## Streptomyces coelicolor actIII (Putative ketoacyl reductase)

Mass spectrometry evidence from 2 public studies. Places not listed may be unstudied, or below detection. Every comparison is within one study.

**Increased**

strain 2H1A vs wild type — Streptomyces coelicolor colonies grown on SFM agar — 26x (n=3)
strain 2H1I vs wild type — Streptomyces coelicolor colonies grown on SFM agar — 25x (n=3)
strain 8H1B vs wild type — Streptomyces coelicolor colonies grown on SFM agar — 36x (n=3)
strain 9H1A vs wild type — Streptomyces coelicolor colonies grown on SFM agar — 28x (n=3)
strain 9H1B vs wild type — Streptomyces coelicolor colonies grown on SFM agar — 35x (n=3)
atrA overexpression vs empty vector, both in scbA deletion strain, 27 h — Streptomyces coelicolor A3(2) scbA deletion strains grown on solid 79NG medium — 81x (n=3)